== Bos taurus Lactotransferrin (LTF) ==

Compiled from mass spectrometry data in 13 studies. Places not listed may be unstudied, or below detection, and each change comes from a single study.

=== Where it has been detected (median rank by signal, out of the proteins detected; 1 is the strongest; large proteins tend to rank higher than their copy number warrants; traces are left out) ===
Brie cheese (microbial community with Bos taurus)  no. 4 of 1400 (1 study)
cottage cheese (microbial community with Bos taurus)  no. 6 of 700 (1 study)
yogurt (microbial community with Bos taurus)  no. 6 of 580 (1 study)
milk  no. 6 of 400 (3 studies, 1 to 9)
milk (Bos mutus with Bos taurus)  no. 9 of 410 (1 study)
sour cream (microbial community with Bos taurus)  no. 12 of 400 (1 study)
kefir (microbial community with Bos taurus)  no. 19 of 390 (1 study)
blood serum  no. 180 of 400 (1 study)
sperm  no. 400 of 1700 (1 study)
liver  no. 500 of 720 (1 study)
rumen epithelium  no. 1200 of 3000 (1 study)
kidney  no. 3300 of 5200 (1 study)

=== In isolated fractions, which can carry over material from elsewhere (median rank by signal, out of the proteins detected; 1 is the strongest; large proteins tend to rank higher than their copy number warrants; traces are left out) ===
infant formula, extracellular vesicles  no. 7 of 480 (1 study)
uterine fluid, extracellular vesicles  no. 17 of 1600 (2 studies, 1 to 33)
milk, extracellular vesicles  no. 13 of 490 (1 study)
seminal plasma, extracellular vesicles  no. 110 of 1800 (1 study)

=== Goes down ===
heat inactivation after EV depletion vs no heat inactivation, in small extracellular vesicles isolated by ultracentrifugation from foetal bovine serum: 2.8-fold (n=3)
heat inactivation after EV depletion vs heat inactivation before EV depletion, in small extracellular vesicles isolated by ultracentrifugation from foetal bovine serum: 2.6-fold (n=3)